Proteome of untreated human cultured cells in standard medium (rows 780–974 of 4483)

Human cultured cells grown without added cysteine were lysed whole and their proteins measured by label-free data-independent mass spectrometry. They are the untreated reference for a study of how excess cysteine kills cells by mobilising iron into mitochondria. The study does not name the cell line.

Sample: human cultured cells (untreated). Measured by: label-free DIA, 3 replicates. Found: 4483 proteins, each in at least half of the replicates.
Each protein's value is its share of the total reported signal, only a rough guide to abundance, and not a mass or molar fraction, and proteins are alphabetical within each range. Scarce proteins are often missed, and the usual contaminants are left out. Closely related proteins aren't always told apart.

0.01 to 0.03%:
AARS1 (Alanine--tRNA ligase, cytoplasmic); ABCD3 (ATP-binding cassette sub-family D member 3); ABCE1 (ATP-binding cassette sub-family E member 1); ABRACL (Costars family protein ABRACL); ACAA1 (3-ketoacyl-CoA thiolase, peroxisomal); ACAT2 (Acetyl-CoA acetyltransferase, cytosolic); ACO1 (Cytoplasmic aconitate hydratase); ACOT1 (Acyl-coenzyme A thioesterase 1); ACTN4 (Alpha-actinin-4); ACTR3 (Actin-related protein 3); AK1 (Adenylate kinase isoenzyme 1); AK4 (Adenylate kinase 4, mitochondrial); ALDH1A2 (Retinal dehydrogenase 2).
ALDH7A1 (Alpha-aminoadipic semialdehyde dehydrogenase); ANXA11 (Annexin A11); AP1B1 (AP-1 complex subunit beta-1); APEH (Acylamino-acid-releasing enzyme); ARL3 (ADP-ribosylation factor-like protein 3); ARL8B (ADP-ribosylation factor-like protein 8B); ATP5F1EP2 (ATP synthase subunit epsilon-like protein, mitochondrial); BLVRA (Biliverdin reductase A); BTF3 (Transcription factor BTF3); CAPZA1 (F-actin-capping protein subunit alpha-1); CCAR1 (Cell division cycle and apoptosis regulator protein 1); CDK2 (Cyclin-dependent kinase 2); CDV3 (Protein CDV3 homolog).
CLUH (Clustered mitochondria protein homolog); CMTR1 (Cap-specific mRNA (nucleoside-2'-O-)-methyltransferase 1); CNP (2',3'-cyclic-nucleotide 3'-phosphodiesterase); COPB1 (Coatomer subunit beta); COPG1 (Coatomer subunit gamma-1); COTL1 (Coactosin-like protein); CPD (Carboxypeptidase D); CPSF2 (Cleavage and polyadenylation specificity factor subunit 2); CPSF7 (Cleavage and polyadenylation specificity factor subunit 7); CSNK1E (Casein kinase I isoform epsilon); CSNK2A1 (Casein kinase II subunit alpha); CSTB (Cystatin-B); CTBP1 (C-terminal-binding protein 1).
CTSD (Cathepsin D); DBI (Acyl-CoA-binding protein); DDX19A (ATP-dependent RNA helicase DDX19A); DDX46 (RNA helicase); DDX6 (Probable ATP-dependent RNA helicase DDX6); DNAAF5 (Dynein axonemal assembly factor 5); DOCK7 (Dedicator of cytokinesis protein 7); DSTN (Destrin); DTYMK (Thymidylate kinase); DYNLRB1 (Dynein light chain roadblock-type 1); E5RI56 (S-phase kinase-associated protein 1); EIF4E (Eukaryotic translation initiation factor 4E); EIF4G2 (Eukaryotic translation initiation factor 4 gamma 2).
ELOB (Elongin-B); EPB41L2 (Erythrocyte membrane protein band 4.1 like 2); ERO1A (ERO1-like protein alpha); ESYT1 (Extended synaptotagmin-1); GATD3 (Glutamine amidotransferase-like class 1 domain-containing protein 3, mitochondrial); GHITM (Growth hormone-inducible transmembrane protein); GLOD4 (Glyoxalase domain containing 4); GLS (Glutaminase kidney isoform, mitochondrial); GNL3 (Guanine nucleotide-binding protein-like 3); GRB2 (Growth factor receptor-bound protein 2); GSTM2 (Glutathione S-transferase Mu 2); HAT1 (Histone acetyltransferase type B catalytic subunit); HCCS (Holocytochrome c-type synthase).
HCFC1 (Host cell factor 1); HDAC2 (Histone deacetylase 2); HDHD5 (Haloacid dehalogenase-like hydrolase domain-containing 5); HK2 (Hexokinase-2); HNRNPA3 (Heterogeneous nuclear ribonucleoprotein A3); HSD17B12 (Very-long-chain 3-oxoacyl-CoA reductase); HSDL2 (Hydroxysteroid dehydrogenase-like protein 2); HSPA4L (Heat shock 70 kDa protein 4L); HSPBP1 (Hsp70-binding protein 1); IDE (Insulin-degrading enzyme); JPT1 (Jupiter microtubule associated homolog 1); KATNA1 (Katanin p60 ATPase-containing subunit A1); KIF5B (Kinesin-1 heavy chain).
LAMP2 (Lysosome-associated membrane glycoprotein 2); LAMTOR1 (Ragulator complex protein LAMTOR1); LARP1 (La-related protein 1); LRRC47 (Leucine-rich repeat-containing protein 47); LUC7L (Putative RNA-binding protein Luc7-like 1); LYPLA1 (Acyl-protein thioesterase 1); MAGED2 (Melanoma-associated antigen D2); MAPK3 (Mitogen-activated protein kinase 3); MCCC2 (Methylcrotonoyl-CoA carboxylase beta chain, mitochondrial); MCTS1 (Malignant T-cell-amplified sequence 1); MED1 (Mediator of RNA polymerase II transcription subunit 1); MPST (3-mercaptopyruvate sulfurtransferase); MRPL34 (Large ribosomal subunit protein bL34m).
MRPL50 (Large ribosomal subunit protein mL50); MRPS16 (Small ribosomal subunit protein bS16m); MRPS22 (Small ribosomal subunit protein mS22); MRPS23 (Small ribosomal subunit protein mS23); MRPS27 (Small ribosomal subunit protein mS27); MRPS28 (Small ribosomal subunit protein bS1m); MTAP (S-methyl-5'-thioadenosine phosphorylase); MYBBP1A (Myb-binding protein 1A); NAA10 (N-alpha-acetyltransferase 10); NAA50 (N-alpha-acetyltransferase 50); NAXE (NAD(P)H-hydrate epimerase); NCAPD2 (Condensin complex subunit 1); NDUFB10 (NADH dehydrogenase [ubiquinone] 1 beta subcomplex subunit 10).
NDUFS3 (NADH dehydrogenase [ubiquinone] iron-sulfur protein 3, mitochondrial); NHERF1 (Na(+)/H(+) exchange regulatory cofactor NHE-RF1); NMT1 (Glycylpeptide N-tetradecanoyltransferase 1); NRDC (Nardilysin); NSF (Vesicle-fusing ATPase); NSFL1C (NSFL1 cofactor p47); NSUN2 (RNA cytosine C(5)-methyltransferase NSUN2); OTUB1 (Ubiquitin thioesterase OTUB1); PABPN1 (Polyadenylate-binding protein 2); PAFAH1B3 (Platelet-activating factor acetylhydrolase IB subunit alpha1); PDCD10 (Programmed cell death protein 10); PDLIM1 (PDZ and LIM domain protein 1); PFDN1 (Prefoldin subunit 1).
PGLS (6-phosphogluconolactonase); PGP (Glycerol-3-phosphate phosphatase); PMPCA (Mitochondrial-processing peptidase subunit alpha); PNN (Pinin); PNPT1 (Polyribonucleotide nucleotidyltransferase 1, mitochondrial); PPID (Peptidyl-prolyl cis-trans isomerase D); PPIH (Peptidyl-prolyl cis-trans isomerase H); PPP1R14B (Protein phosphatase 1 regulatory subunit 14B); PRPSAP2 (Phosphoribosyl pyrophosphate synthase-associated protein 2); PRUNE1 (Exopolyphosphatase PRUNE1); PSMB7 (Proteasome subunit beta type-7); PSMD12 (26S proteasome non-ATPase regulatory subunit 12); PSMD7 (26S proteasome non-ATPase regulatory subunit 7).
PSPC1 (Paraspeckle component 1); PUF60 (Poly(U)-binding-splicing factor PUF60); PYCR3 (Pyrroline-5-carboxylate reductase 3); PYGB (Glycogen phosphorylase, brain form); RAVER1 (Ribonucleoprotein, PTB binding 1); RBM4 (RNA-binding protein 4); RBX1 (E3 ubiquitin-protein ligase RBX1); RCN1 (Reticulocalbin-1); REEP5 (Receptor expression-enhancing protein 5); RMDN1 (Regulator of microtubule dynamics protein 1); RNPS1 (RNA-binding protein with serine-rich domain 1); RPA1 (Replication protein A 70 kDa DNA-binding subunit); RPS27 (Small ribosomal subunit protein eS27).
RRM1 (Ribonucleoside-diphosphate reductase large subunit); RTRAF (RNA transcription, translation and transport factor protein); S100A11 (Protein S100-A11); SBDS (Ribosome maturation protein SBDS); SDHA (Succinate dehydrogenase [ubiquinone] flavoprotein subunit, mitochondrial); SDK2 (Protein sidekick-2); SEC11A (Signal peptidase complex catalytic subunit SEC11A); SEC31A (Protein transport protein Sec31A); SF3A1 (Splicing factor 3A subunit 1); SF3A2 (Splicing factor 3A subunit 2); SFXN2 (Sideroflexin-2); SH3GL1 (Endophilin-A2); SNRPE (Small nuclear ribonucleoprotein E).
SNX3 (Sorting nexin-3); SRP68 (Signal recognition particle subunit SRP68); SRPRB (Signal recognition particle receptor subunit beta); SRRT (Serrate RNA effector molecule homolog); SSBP1 (Single-stranded DNA-binding protein, mitochondrial); SUGT1 (Protein SGT1 homolog); SUMO1 (Small ubiquitin-related modifier 1); SURF4 (Surfeit locus protein 4); TAF15 (TATA-binding protein-associated factor 2N); TAF6L (TAF6-like RNA polymerase II p300/CBP-associated factor-associated factor 65 kDa subunit 6L); TARS2 (Threonine--tRNA ligase, mitochondrial); TBCB (Tubulin-folding cofactor B); TCEA1 (Transcription elongation factor A protein 1).
TCOF1 (Treacle ribosome biogenesis factor 1); TFAM (Transcription factor A, mitochondrial); THOC3 (THO complex subunit 3); TIMM44 (Mitochondrial import inner membrane translocase subunit TIM44); TLN1 (Talin-1); TMA7 (Translation machinery-associated protein 7); TNPO3 (Transportin-3); TPD52L2 (Tumor protein D54); TRMT112 (Multifunctional methyltransferase subunit TRM112-like protein); TSN (Translin); TUBB2A (Tubulin beta-2A chain); TUBG1 (Tubulin gamma-1 chain); TXNL1 (Thioredoxin-like protein 1).
TYMS (Thymidylate synthase); UBA2 (SUMO-activating enzyme subunit 2); UBA6 (Ubiquitin-like modifier-activating enzyme 6); UBFD1 (Ubiquitin domain-containing protein UBFD1); UBQLN1 (Ubiquilin-1); UQCRQ (Cytochrome b-c1 complex subunit 8); UROD (Uroporphyrinogen decarboxylase); USP14 (Ubiquitin carboxyl-terminal hydrolase 14); USP5 (Ubiquitin carboxyl-terminal hydrolase 5); WDR1 (WD repeat-containing protein 1); YTHDC2 (3'-5' RNA helicase YTHDC2); YTHDF2 (YTH domain-containing family protein 2); ZNF207 (BUB3-interacting and GLEBS motif-containing protein ZNF207).